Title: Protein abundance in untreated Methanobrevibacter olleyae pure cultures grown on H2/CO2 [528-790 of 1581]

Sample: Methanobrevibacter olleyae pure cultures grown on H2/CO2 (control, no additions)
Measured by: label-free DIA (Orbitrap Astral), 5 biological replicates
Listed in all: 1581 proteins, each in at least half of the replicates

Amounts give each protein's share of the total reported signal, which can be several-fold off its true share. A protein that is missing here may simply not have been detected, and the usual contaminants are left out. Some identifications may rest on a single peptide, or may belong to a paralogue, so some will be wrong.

528. nadK (NAD kinase) [A0A126R292]: 0.027%
529. SAMN02910297_01287 (Macro domain-containing protein) [A0A126R0E0]: 0.027%
530. SAMN02910297_00592 (dTDP-glucose 4,6-dehydratase) [A0A126R254]: 0.027%
531. SAMN02910297_01263 (Choline dehydrogenase) [A0A126R0X7]: 0.027%
532. SAMN02910297_00741 (NTP pyrophosphatase, house-cleaning of non-canonical NTPs) [A0A1I4H771]: 0.027%
533. E7Z75_00235 (DEAD/DEAH box helicase) [A0A8T3VU58]: 0.027%
534. SAMN02910297_00891 (A-type ATP synthase subunit I) [A0A126QXN4]: 0.027%
535. SAMN02910297_00467 (O-acetylhomoserine (Thiol)-lyase) [A0A126QZM2]: 0.027%
536. eif6 (Translation initiation factor 6) [A0A126QWU5]: 0.027%
537. SAMN02910297_01068 (Phosphomevalonate dehydratase small subunit) [A0A126R3X3]: 0.027%
538. nadA (Quinolinate synthase) [A0A126QYF4]: 0.027%
539. E7Z75_09855 (Adhesin-like protein) [A0A8T3VQH6]: 0.026%
540. SAMN02910297_01538 (Flavodoxin) [A0A126QZT2]: 0.026%
541. rpo11 (DNA-directed RNA polymerase subunit Rpo11) [A0A126R211]: 0.026%
542. SAMN02910297_00545 (Aspartate carbamoyltransferase) [A0A126R287]: 0.026%
543. YLM1_0923 (Adhesin-like protein) [A0A126QZC1]: 0.026%
544. ade (Adenine deaminase) [A0A126R046]: 0.026%
545. SAMN02910297_00385 (RNA-binding protein) [A0A126QXT8]: 0.026%
546. SAMN02910297_01513 (Phosphoribosylaminoimidazole carboxylase PurE) [A0A126R1S6]: 0.026%
547. SAMN02910297_01278 (Agmatinase) [A0A126R102]: 0.026%
548. SAMN02910297_00395 (Adenylate cyclase CyaA) [A0A126QXT1]: 0.026%
549. SAMN02910297_00167 (Molybdenum cofactor biosynthesis protein B) [A0A126R1G0]: 0.026%
550. SAMN02910297_00266 (Peptidase S49 family) [A0A126R0V2]: 0.025%
551. SAMN02910297_01098 (Cysteine protease, C1A family) [A0A1I4IB18]: 0.025%
552. YLM1_0295 (Indolepyruvate ferredoxin oxidoreductase subunit alpha) [A0A126QZP7]: 0.025%
553. ubiX (Flavin prenyltransferase UbiX) [A0A126QZC8]: 0.025%
554. SAMN02910297_00456 (DNA 3'-5' helicase) [A0A1I4GFW1]: 0.025%
555. SAMN02910297_00353 (Cysteine synthase A) [A0A126R0L4]: 0.025%
556. SAMN02910297_00736 (Uncharacterized protein) [A0A126R0A5]: 0.025%
557. SAMN02910297_00424 (Probable formate transporter) [A0A126QY52]: 0.025%
558. SAMN02910297_01472 (Cytokinin riboside 5'-monophosphate phosphoribohydrolase) [A0A1I4JKD1]: 0.024%
559. YLM1_1158 (Beta-ribofuranosylaminobenzene 5'-phosphate synthase) [A0A126R255]: 0.024%
560. E7Z75_02405 (Heavy-metal-associated domain-containing protein) [A0A8T3VRQ7]: 0.024%, found in 4 of 5
561. SAMN02910297_00404 (Molybdopterin biosynthesis protein MoeB) [A0A126QY72]: 0.024%
562. YLM1_0796 (RNA-binding protein) [A0A126QYX2]: 0.024%
563. SAMN02910297_00300 (5-methyltetrahydropteroyltriglutamate--homocysteine methyltransferase) [A0A126QZX5]: 0.024%
564. YLM1_0948 (ArsR family transcriptional regulator) [A0A126R1I3]: 0.024%
565. YLM1_1006 (YhgE/Pip-like protein) [A0A126QZL5]: 0.024%
566. SAMN02910297_01483 (DNA-3-methyladenine glycosylase I) [A0A126R2U0]: 0.024%
567. SAMN02910297_00429 (Adhesin-like protein) [A0A126QXQ1]: 0.024%
568. YLM1_0304 (Adhesin-like protein with transglutaminase domain protein) [A0A126QYH9]: 0.024%
569. rps7 (Small ribosomal subunit protein uS7) [A0A126R173]: 0.024%
570. SAMN02910297_01303 (Cell wall biosynthesis protein Mur ligase family) [A0A126R2X8]: 0.024%
571. SAMN02910297_01284 (Oxidoreductase GFO/IDH/MOCA family) [A0A126R0Z8]: 0.023%
572. SAMN02910297_01410 (Signal peptidase, endoplasmic reticulum-type) [A0A1I4JCW7]: 0.023%
573. glmM (Probable phosphoglucosamine mutase) [A0A126QX32]: 0.023%
574. SAMN02910297_01070 (Copper chaperone) [A0A1I4I7J3]: 0.023%
575. SAMN02910297_00701 (Hexapeptide repeat-containing acetyltransferase) [A0A126QZH2]: 0.023%
576. SAMN02910297_00114 (Energy-converting hydrogenase B subunit P) [A0A126R1V5]: 0.023%
577. SAMN02910297_00469 (Toxic anion resistance protein) [A0A126QZN9]: 0.023%
578. SAMN02910297_00155 (FeMo cofactor biosynthesis protein NifB) [A0A1I4FNN0]: 0.022%
579. ilvE (Branched-chain-amino-acid aminotransferase) [A0A126R2G8]: 0.022%
580. YLM1_0220 (Fumarate hydratase FumA) [A0A126QXB8]: 0.022%
581. SAMN02910297_00202 (DNA-directed RNA polymerase) [A0A1I4FSG1]: 0.022%
582. SAMN02910297_00648 (2-phosphoglycerate kinase Pgk2) [A0A126QYT5]: 0.022%
583. SAMN02910297_01797 (UPF0145 protein SAMN02910297_01797) [A0A126QY13]: 0.022%
584. SAMN02910297_01553 (Acyl-CoA thioester hydrolase) [A0A126QZW2]: 0.022%
585. SAMN02910297_00201 (DNA-directed RNA polymerase subunit beta) [A0A126R0D1]: 0.022%
586. SAMN02910297_00152 (tRNA (guanine(37)-N(1))-methyltransferase) [A0A1I4FR77]: 0.022%
587. SAMN02910297_01730 (Uncharacterized Zn-finger protein) [A0A126R014]: 0.022%
588. SAMN02910297_00442 (Anaerobic ribonucleoside-triphosphate reductase NrdD) [A0A126QX06]: 0.022%
589. eif1a (Translation initiation factor 1A) [A0A126R1C6]: 0.021%
590. YLM1_0750 (Exodeoxyribonuclease III Xth) [A0A126QZU0]: 0.021%
591. YLM1_0563 (RNase NYN domain-containing protein) [A0A126QYA4]: 0.021%
592. SAMN02910297_01477 (Phosphosulfolactate synthase) [A0A126R1C3]: 0.021%
593. YLM1_0005 (Uncharacterized protein) [A0A126QYW7]: 0.021%
594. aroC (Chorismate synthase) [A0A126R0L7]: 0.021%
595. argD (Acetylornithine aminotransferase) [A0A126R1C4]: 0.021%
596. rpl15e (Large ribosomal subunit protein eL15) [A0A126QZZ4]: 0.021%
597. rnj (Ribonuclease J) [A0A126R098]: 0.021%
598. SAMN02910297_00635 (glycine--tRNA ligase) [A0A1I4GZZ4]: 0.021%
599. SAMN02910297_01057 (NifU homolog involved in Fe-S cluster formation) [A0A126R247]: 0.021%
600. YLM1_0675 (DUF4367 domain-containing protein) [A0A126QZK0]: 0.021%
601. SAMN02910297_01585 (CTP synthase (glutamine hydrolyzing)) [A0A126QZU6]: 0.021%
602. deoC (Deoxyribose-phosphate aldolase) [A0A126R013]: 0.021%
603. YLM1_1438 (Energy-converting hydrogenase B subunit Q EhbQ) [A0A126R2W5]: 0.021%
604. glmS (Glutamine--fructose-6-phosphate aminotransferase [isomerizing]) [A0A126R0H5]: 0.021%
605. SAMN02910297_01297 (DUF3344 domain-containing protein) [A0A1I4IZB7]: 0.02%
606. SAMN02910297_00396 (Homocitrate synthase AksA) [A0A126QXP7]: 0.02%
607. SAMN02910297_01260 (Flavodoxin) [A0A126R103]: 0.02%
608. mtrC (Tetrahydromethanopterin S-methyltransferase subunit C) [A0A126R0M6]: 0.02%
609. SAMN02910297_01343 (Uncharacterized membrane protein, DUF106 family) [A0A126QY08]: 0.02%
610. SAMN02910297_00675 (DNA helicase) [A0A126QYD4]: 0.02%
611. sucC (Succinate--CoA ligase [ADP-forming] subunit beta) [A0A1I4FR85]: 0.02%
612. SAMN02910297_00914 (Methyltransferase TIGR00027 family) [A0A126QYF5]: 0.02%
613. prf1 (Peptide chain release factor subunit 1) [A0A126QYL8]: 0.02%
614. SAMN02910297_00080 (Putative hemolysin) [A0A126R1X0]: 0.02%
615. sucD (Succinate--CoA ligase [ADP-forming] subunit alpha) [A0A126QYV5]: 0.02%
616. SAMN02910297_01609 (BRO family, N-terminal domain) [A0A126QYE9]: 0.02%
617. YLM1_0093 (Pirin family protein) [A0A126QWW2]: 0.02%
618. pheT (Phenylalanine--tRNA ligase beta subunit) [A0A126R0Z4]: 0.02%
619. YLM1_0213 (Transcription factor S) [A0A126QX85]: 0.02%
620. gatA (Glutamyl-tRNA(Gln) amidotransferase subunit A) [A0A126R2D6]: 0.02%
621. YLM1_0371 (HEAT repeat-containing protein) [A0A126QY23]: 0.02%
622. SAMN02910297_01490 (Coenzyme F420 hydrogenase delta subunit FrhD) [A0A126R251]: 0.02%
623. SAMN02910297_01007 (Uracil phosphoribosyltransferase) [A0A1I4I3K4]: 0.02%
624. leuS (Leucine--tRNA ligase) [A0A126R2P5]: 0.02%
625. SAMN02910297_00999 (3-hydroxyisobutyrate dehydrogenase) [A0A126QYP4]: 0.02%
626. SAMN02910297_00328 (Multimeric flavodoxin WrbA) [A0A126QZV0]: 0.02%
627. SAMN02910297_00269 (Chorismate mutase) [A0A126R160]: 0.019%
628. YLM1_0593 (dUTP diphosphatase Dut) [A0A126QYD3]: 0.019%
629. SAMN02910297_01660 (SseB protein N-terminal domain-containing protein) [A0A126QY39]: 0.019%
630. YLM1_0502 (Uncharacterized protein) [A0A126QZF4]: 0.019%
631. E7Z75_03655 (Uncharacterized protein) [A0A8T3VWB7]: 0.019%
632. YLM1_0882 (sulfopyruvate decarboxylase) [A0A126R0F7]: 0.019%
633. SAMN02910297_00275 (Uncharacterized protein) [A0A126R003]: 0.019%
634. SAMN02910297_01219 (4Fe-4S binding domain-containing protein) [A0A126R058]: 0.019%
635. SAMN02910297_00100 (Dihydroorotate dehydrogenase electron transfer subunit) [A0A126R123]: 0.019%
636. SAMN02910297_00898 (Peptidase) [A0A1I4HRE3]: 0.019%
637. valS (Valine--tRNA ligase) [A0A126R0Q8]: 0.019%
638. rtcB (tRNA-splicing ligase RtcB) [A0A126QXT7]: 0.019%
639. SAMN02910297_00046 (Methanogeneis marker protein 14) [A0A126R1N0]: 0.019%
640. SAMN02910297_00747 (2-oxoisovalerate ferredoxin oxidoreductase beta subunit) [A0A126R0K5]: 0.019%
641. E7Z75_03635 (M42 family metallopeptidase) [A0A8T3VM94]: 0.019%
642. SAMN02910297_00171 (Coenzyme F390 synthetase FtsA) [A0A126R097]: 0.019%
643. SAMN02910297_01516 (CBS domain-containing protein) [A0A126R223]: 0.019%
644. SAMN02910297_01035 (ABC transporter ATP-binding/permease protein) [A0A126QZZ2]: 0.019%
645. SAMN02910297_00922 (CoB--CoM heterodisulfide reductase subunit B HdrB) [A0A126QZB2]: 0.019%
646. SAMN02910297_00061 (Methanogeneis marker protein 10) [A0A126R0Y8]: 0.019%
647. SAMN02910297_00156 (Methanogeneis marker protein 17) [A0A126R134]: 0.019%
648. ilvD (Dihydroxy-acid dehydratase) [A0A126R1I5]: 0.018%
649. SAMN02910297_00236 (Methanogeneis marker protein 9) [A0A126R0G3]: 0.018%
650. SAMN02910297_01018 (Adhesin-like protein) [A0A1I4I3V9]: 0.018%
651. SAMN02910297_01679 (Putative nucleotide binding protein) [A0A126R213]: 0.018%
652. YLM1_0369 (Adhesin-like protein) [A0A126QZ30]: 0.018%
653. argH (Argininosuccinate lyase) [A0A1I4H5G1]: 0.018%
654. nnrE (Bifunctional NAD(P)H-hydrate repair enzyme) [A0A126R1U4]: 0.018%
655. SAMN02910297_00744 (Acetyl-CoA synthetase) [A0A126R099]: 0.018%
656. SAMN02910297_00656 (Uncharacterized protein) [A0A126QXR5]: 0.018%
657. cysS (Cysteine--tRNA ligase) [A0A126R0M7]: 0.018%
658. SAMN02910297_00135 (Uncharacterized protein) [A0A1I4FND4]: 0.018%
659. YLM1_0396 (ATPase) [A0A126QYN9]: 0.018%
660. carA (Carbamoyl phosphate synthase small chain) [A0A126R155]: 0.018%
661. SAMN02910297_01746 (UDP-galactopyranose mutase) [A0A126R0H6]: 0.018%
662. SAMN02910297_01310 (Uncharacterized protein) [A0A126R2L2]: 0.018%
663. SAMN02910297_01649 (Glyceraldehyde 3-phosphate phosphatase) [A0A126R0K7]: 0.018%
664. trpF (N-(5'-phosphoribosyl)anthranilate isomerase) [A0A126R3X8]: 0.018%
665. argS (Arginine--tRNA ligase) [A0A126R2F5]: 0.018%
666. purQ (Phosphoribosylformylglycinamidine synthase subunit PurQ) [A0A126R0I9]: 0.018%
667. YLM1_1183 (Peptidase U62 family) [A0A126R036]: 0.018%
668. SAMN02910297_00391 (C2H2-type domain-containing protein) [A0A126QX58]: 0.018%
669. SAMN02910297_00996 (PP-loop family protein) [A0A126QY69]: 0.018%
670. hisH (Imidazole glycerol phosphate synthase subunit HisH) [A0A126R1Z8]: 0.017%
671. YLM1_1037 (Hydrogenase maturation factor HypE) [A0A126R0K1]: 0.017%
672. E7Z75_05915 (Methionine adenosyltransferase) [A0A8T3VW37]: 0.017%
673. YLM1_0222 (DUF86 domain-containing protein) [A0A126QYA3]: 0.017%
674. SAMN02910297_01380 (UPF0173 metal-dependent hydrolase SAMN02910297_01380) [A0A126QXV1]: 0.017%
675. SAMN02910297_01813 (Uroporphyrinogen-III synthase) [A0A126R0J0]: 0.017%
676. SAMN02910297_00217 (2-oxoglutarate synthase subunit KorA) [A0A126R1B6]: 0.017%
677. gatD (Glutamyl-tRNA(Gln) amidotransferase subunit D) [A0A126QZC9]: 0.017%
678. E7Z75_05270 (4Fe-4S dicluster domain-containing protein) [A0A126QXR0]: 0.017%
679. SAMN02910297_00138 (Acyl-CoA thioesterase) [A0A126R068]: 0.017%
680. hisG (ATP phosphoribosyltransferase) [A0A126R1J8]: 0.017%
681. SAMN02910297_00931 (Adhesin-like protein) [A0A126QZQ6]: 0.017%
682. SAMN02910297_01288 (SIR2 family protein) [A0A126R113]: 0.017%
683. eif2g (Translation initiation factor 2 subunit gamma) [A0A126QZR4]: 0.017%
684. YLM1_1546 (Uncharacterized protein) [A0A126R1E3]: 0.017%
685. SAMN02910297_00638 (Uncharacterized protein) [A0A1I4GXQ6]: 0.016%
686. SAMN02910297_00071 (Nitroreductase) [A0A1I4FGR9]: 0.016%
687. SAMN02910297_01546 (Adhesin-like protein) [A0A126QZX6]: 0.016%
688. SAMN02910297_00435 (3-hexulose-6-phosphate isomerase) [A0A126QXK9]: 0.016%
689. pgk2 (2-phosphoglycerate kinase) [A0A126QZ54]: 0.016%
690. E7Z75_06915 (Big-1 domain-containing protein) [A0A8T3VMW2]: 0.016%
691. SAMN02910297_01481 (SseB protein N-terminal domain-containing protein) [A0A126R2S2]: 0.016%
692. SAMN02910297_00906 (Uncharacterized protein) [A0A126QZS8]: 0.016%
693. secD (Protein-export membrane protein SecD) [A0A126R124]: 0.016%
694. YLM1_0250 (NMD3 family protein) [A0A126QXE5]: 0.016%
695. SAMN02910297_00745 (2-oxoisovalerate ferredoxin oxidoreductase delta subunit) [A0A126QZK3]: 0.016%
696. SAMN02910297_01554 (Acyl-CoA synthetase) [A0A126R157]: 0.016%
697. SAMN02910297_01705 (ABM family protein) [A0A126QY59]: 0.016%
698. YLM1_0471 (Uncharacterized protein) [A0A126QYV7]: 0.016%
699. pyrB (Aspartate carbamoyltransferase) [A0A8T3VUC7]: 0.016%
700. SAMN02910297_01241 (NAD-dependent epimerase/dehydratase) [A0A126R072]: 0.016%
701. SAMN02910297_01430 (Metallophosphoesterase) [A0A126QYS0]: 0.016%
702. SAMN02910297_00803 (DNA-directed RNA polymerase subunit K) [A0A126QZ08]: 0.015%
703. YLM1_0123 (Phosphoglucosamine mutase GlmM2) [A0A126QWZ3]: 0.015%
704. ribL (FAD synthase) [A0A126R0X9]: 0.015%
705. SAMN02910297_00118 (Energy-converting hydrogenase B subunit L) [A0A126R0V4]: 0.015%
706. cofH (5-amino-6-(D-ribitylamino)uracil--L-tyrosine 4-hydroxyphenyl transferase) [A0A126QZF9]: 0.015%
707. SAMN02910297_00590 (glucose-1-phosphate thymidylyltransferase) [A0A126R240]: 0.015%
708. E7Z75_03585 (A-type ATP synthase subunit I) [A0A8T3VM84]: 0.015%
709. SAMN02910297_00763 (Uncharacterized protein) [A0A126QZ66]: 0.015%
710. mptD (Dihydroneopterin aldolase) [A0A126R1D8]: 0.015%
711. SAMN02910297_00286 (Archaeal Lon protease) [A0A126R0V0]: 0.015%
712. SAMN02910297_00177 (Polymorphic outer membrane protein repeat-containing protein) [A0A1I4FPA3]: 0.015%
713. SAMN02910297_01051 (Methanogeneis marker protein 13) [A0A126R315]: 0.015%
714. SAMN02910297_00746 (2-oxoisovalerate ferredoxin oxidoreductase alpha subunit) [A0A1I4HA24]: 0.015%
715. SAMN02910297_01223 (Energy-converting hydrogenase A subunit Q) [A0A126QZG1]: 0.015%
716. SAMN02910297_00141 (ArsR family transcriptional regulator) [A0A126R065]: 0.015%
717. SAMN02910297_00512 (Uncharacterized protein) [A0A126QZU4]: 0.015%
718. uvrA (UvrABC system protein A) [A0A126QYQ4]: 0.015%
719. SAMN02910297_00740 (Uncharacterized protein) [A0A1I4H707]: 0.015%
720. trpA (Tryptophan synthase alpha chain) [A0A126R2T2]: 0.015%
721. tfe (Transcription factor E) [A0A1I4HIX7]: 0.014%
722. SAMN02910297_01591 (Methyl coenzyme M reductase system, component A2) [A0A126QYI1]: 0.014%
723. SAMN02910297_00531 (4-phosphopantoate--beta-alanine ligase) [A0A126R137]: 0.014%
724. SAMN02910297_01198 (Bifunctional protein GlmU) [A0A126QXX4]: 0.014%
725. SAMN02910297_00928 (Uncharacterized protein) [A0A126QZE8]: 0.014%
726. SAMN02910297_00261 (DUF2098 domain-containing protein) [A0A126R0V1]: 0.014%
727. SAMN02910297_00711 (DUF371 domain-containing protein) [A0A126QZG2]: 0.014%
728. E7Z75_07480 (Radical SAM protein) [A0A8T3VSG4]: 0.014%
729. egsA (Glycerol-1-phosphate dehydrogenase [NAD(P)+]) [A0A126QYH0]: 0.014%
730. SAMN02910297_00079 (DUF1922 domain-containing protein) [A0A126R1L4]: 0.014%
731. SAMN02910297_00215 (2-oxoglutarate ferredoxin oxidoreductase subunit gamma) [A0A126R196]: 0.014%
732. SAMN02910297_01386 (dITP/XTP pyrophosphatase) [A0A126R3P4]: 0.014%
733. dphB (Diphthine synthase) [A0A126R167]: 0.014%
734. SAMN02910297_00159 (Putative methanogenesis marker protein 6) [A0A1I4FPL2]: 0.014%
735. SAMN02910297_01015 (Exosome subunit) [A0A126R025]: 0.014%
736. E7Z75_05850 (Pyrroline-5-carboxylate reductase) [A0A8T3VXC5]: 0.014%
737. cimA (Putative (R)-citramalate synthase CimA) [A0A126R0J4]: 0.014%
738. tfb (Transcription initiation factor IIB) [A0A8T3VQ79]: 0.014%
739. SAMN02910297_01496 (Uncharacterized protein) [A0A126R2R3]: 0.014%
740. SAMN02910297_01061 (Hydrogenase expression/formation protein) [A0A126R306]: 0.014%
741. SAMN02910297_00773 (NitT/TauT family transport system ATP-binding protein) [A0A1I4HDZ0]: 0.014%
742. SAMN02910297_01698 (PH domain-containing protein) [A0A126QZ32]: 0.014%
743. cpgS (Cyclic 2,3-diphosphoglycerate synthetase) [A0A126QZ55]: 0.014%
744. SAMN02910297_00708 (4Fe-4S iron sulfur cluster binding protein NifH/frxC family) [A0A126QZH8]: 0.014%
745. YLM1_0167 (GNAT family acetyltransferase) [A0A126QY40]: 0.014%
746. mfnA (Probable L-tyrosine/L-aspartate decarboxylase) [A0A1I4FEB6]: 0.014%
747. SAMN02910297_00797 (Isopentenyl phosphate kinase) [A0A126QY09]: 0.014%
748. SAMN02910297_01650 (TM2 domain-containing membrane protein YozV) [A0A126R0M2]: 0.014%
749. SAMN02910297_01118 (Histidinol phosphatase) [A0A126QY95]: 0.014%
750. SAMN02910297_01667 (Uncharacterized protein) [A0A1I4K7V1]: 0.014%
751. SAMN02910297_01474 (Heterodisulfide reductase subunit B) [A0A1I4JLL8]: 0.014%
752. SAMN02910297_00629 (Indolepyruvate ferredoxin oxidoreductase subunit beta) [A0A126QYD6]: 0.013%
753. YLM1_0511 (Phosphomethylpyrimidine kinase ThiD) [A0A126QYZ9]: 0.013%
754. YLM1_0389 (CRISPR-associated protein Cas5 Hmari subtype) [A0A126QZ44]: 0.013%
755. SAMN02910297_01304 (Phosphomevalonate dehydratase large subunit) [A0A126R2S1]: 0.013%
756. SAMN02910297_01275 (Adhesin-like protein) [A0A126R1B2]: 0.013%
757. SAMN02910297_00097 (DGC domain-containing protein) [A0A126R1N5]: 0.013%
758. SAMN02910297_00601 (Archaeoflavoprotein AfpA) [A0A126R1Y0]: 0.013%
759. SAMN02910297_00157 (Methanogeneis marker protein 15) [A0A126R1F2]: 0.013%
760. SAMN02910297_01182 (7-cyano-7-deazaguanine synthase) [A0A126QXZ7]: 0.013%
761. YLM1_0711 (Uncharacterized protein) [A0A126QZK4]: 0.013%
762. SAMN02910297_01726 (Uncharacterized protein) [A0A126R0W0]: 0.013%
763. SAMN02910297_01408 (TPR repeat-containing protein) [A0A126R1I6]: 0.013%
764. YLM1_1680 (NADPH-dependent FMN reductase) [A0A126R3K6]: 0.013%
765. YLM1_0383 (SseB protein N-terminal domain-containing protein) [A0A126QXQ7]: 0.013%
766. YLM1_0432 (Pyridoxal phosphate enzyme) [A0A126QZ69]: 0.013%
767. SAMN02910297_00438 (Carbohydrate kinase PfkB family) [A0A126QYX6]: 0.013%
768. YLM1_1111 (Methyl-coenzyme M reductase subunit alpha) [A0A126R0Q7]: 0.013%
769. SAMN02910297_01128 (ABC transporter ATP-binding protein) [A0A126R297]: 0.013%
770. SAMN02910297_01188 (Cation diffusion facilitator family transporter) [A0A126QXW4]: 0.013%
771. SAMN02910297_01063 (Uncharacterized protein) [A0A1I4I757]: 0.013%
772. pyrG (CTP synthase) [A0A8T3VNY2]: 0.013%
773. SAMN02910297_01500 (Adhesin-like protein) [A0A126R1T6]: 0.013%
774. infB (Probable translation initiation factor IF-2) [A0A8T3VX87]: 0.013%
775. SAMN02910297_00724 (Putative transcription factor) [A0A126R0B1]: 0.013%
776. mcrD (Methyl-coenzyme M reductase operon protein D) [A0A8T3VZ88]: 0.013%
777. YLM1_0613 (ABC transporter ATP-binding protein) [A0A126QYF3]: 0.013%
778. SAMN02910297_01093 (Uncharacterized protein) [A0A126QZ77]: 0.013%
779. YLM1_0401 (Exodeoxyribonuclease VII small subunit XseB) [A0A126QY60]: 0.013%
780. carB (Carbamoyl phosphate synthase large chain) [A0A126R150]: 0.012%
781. coaD (Phosphopantetheine adenylyltransferase) [A0A126QYV1]: 0.012%
782. SAMN02910297_01638 (Lipoprotein) [A0A126R0K0]: 0.012%
783. SAMN02910297_00910 (tRNA(His) guanylyltransferase) [A0A126QXX2]: 0.012%
784. purL (Phosphoribosylformylglycinamidine synthase subunit PurL) [A0A126R146]: 0.012%
785. hisE (Phosphoribosyl-ATP pyrophosphatase) [A0A126R0X8]: 0.012%
786. SAMN02910297_00164 (Methanogeneis marker protein 2) [A0A126R189]: 0.012%
787. SAMN02910297_01376 (Fumarate hydratase FumA) [A0A126QYW2]: 0.012%
788. SAMN02910297_00536 (Precorrin-3B C17-methyltransferase) [A0A126R1B3]: 0.012%
789. YLM1_0606 (Adhesin-like protein) [A0A126QYD1]: 0.012%
790. SAMN02910297_01058 (GGGtGRT protein) [A0A126R1X9]: 0.012%